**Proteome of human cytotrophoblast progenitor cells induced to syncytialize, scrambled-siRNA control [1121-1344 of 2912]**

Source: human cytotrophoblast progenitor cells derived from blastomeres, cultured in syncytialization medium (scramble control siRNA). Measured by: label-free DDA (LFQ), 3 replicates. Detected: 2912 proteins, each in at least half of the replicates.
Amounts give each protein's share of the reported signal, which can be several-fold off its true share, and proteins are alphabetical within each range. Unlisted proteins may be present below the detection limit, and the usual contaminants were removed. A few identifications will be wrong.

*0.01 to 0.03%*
  ABCD3
  ABHD14B
  ACBD3
  ACP1
  ADPGK
  ALDH1B1
  ALDH1L1
  AP2A2
  AP3D1
  AP3M1
  APEH
  APOBEC3C
  ARF6
  ASAH1
  ATP5IF1
  BIN1
  CACYBP
  CAT
  CBS
  CDC42BPB
  CLTA
  CNBP
  COPE
  COPS3
  COPS5
  CPNE3
  CSNK2B
  CTNNB1
  CTNND1
  CTSA
  CTSL
  CTSZ
  DCN
  DDAH2
  DDX5
  DDX6
  DERL2
  DHX15
  DPP3
  DTYMK
  ECI2
  EIF3G
  EIF3J
  EIF4G2
  ELOB
  EMC1
  ERMP1
  ETHE1
  FAM98A
  FBLIM1
  GBE1
  GBP1
  GCN1
  GLOD4
  GLRX3
  GNAS
  GTF2I
  GYG1
  HDAC1
  HEBP1
  HMGB2
  HNRNPUL1
  HPCAL1
  HSPB6
  HSPH1
  IARS2
  IDH3A
  IDI1
  ILVBL
  IPO9
  ISG15
  ITGAV
  ITPA
  M6PR
  MAGT1
  MFSD10
  MMP14
  MPRIP
  MPST
  MSMO1
  MTAP
  MVD
  NAA10
  NCKAP1
  NCLN
  NDUFA11
  NDUFB3
  NDUFS4
  NDUFS8
  NEDD8
  NIBAN1
  NIPSNAP2
  NOMO1
  NOP2
  NPTN
  NSDHL
  NSFL1C
  NUCB1
  NUDC
  NUMA1
  OAT
  OSBP
  P3H4
  PABPN1/BCL2L2
  PACSIN2
  PAFAH1B3
  PAK2
  PARP1
  PC
  PDHB
  PGLS
  PICALM
  PITPNB
  PITRM1
  PLPP1
  PML
  POFUT1
  POGLUT1
  POGLUT3
  POR
  PPP1R7
  PPP3R1
  PRAF2
  PRCP
  PRKCA
  PRMT5
  PRPF8
  PTPA
  PUF60
  RALA
  RBM14
  RDH11
  RPS4Y1
  SARNP
  SCAMP2
  SCAMP3
  SCFD1
  SDF2
  SEC61B
  SEPTIN10
  SGPL1
  SH3BGRL
  SLC30A7
  SLC7A5
  SMAP
  SNRNP70
  SNRPA
  STX12
  SUGT1
  SYNPO
  TAF15
  TAX1BP3
  TBL2
  TECR
  THY1
  TIGAR
  TIPRL
  TM9SF3
  TM9SF4
  TMOD3
  TOP1
  TOR1AIP1
  TPD52L2
  UBA2
  UBE2K
  UBE2M
  UBQLN1
  VASP
  XPNPEP1
  ZMPSTE24

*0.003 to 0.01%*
  ACAA1
  ADRM1
  AFG3L2
  ALDH6A1
  ARF5
  ARMT1
  ATOX1
  BLMH
  BPNT2
  BUB3
  CDK5RAP3
  CHD4/CHD5
  CLTB
  COX6B1
  CPQ
  CSNK2A1/CSNK2A3
  CYBC1
  DNAJC3
  DNM1L
  EIF5B
  ENO2
  FDFT1
  GALE
  GSTK1
  HIBADH
  IGFBP5
  MAPRE1
  MPDU1
  MTHFD1
  NOP56
  PPP5C
  RAB8A
  RALB
  RHOG
  SAE1
  SCCPDH
  SEPTIN8
  SF3B1
  SF3B3
  SGSH
  SKIC8
  STMN1
  SUCLG2
  SYNGR2
  SYPL1
  TMED1
  TMED3
  TMED5
  TUBA4A
  UBAP2L
  UBXN4
  UFD1
  UROD
  YIPF5